**LOC100500171 60S ribosomal protein L38 in Glycine max**

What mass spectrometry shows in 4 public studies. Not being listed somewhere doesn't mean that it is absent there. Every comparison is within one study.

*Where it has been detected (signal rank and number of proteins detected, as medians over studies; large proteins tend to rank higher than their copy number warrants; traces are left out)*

  tofu; #290 of 1300 (1 study)
  leaf; #860 of 7200 (1 study)
  alternative protein food; #2000 of 4300 (1 study)
  radicle; #1700 of 3100 (1 study)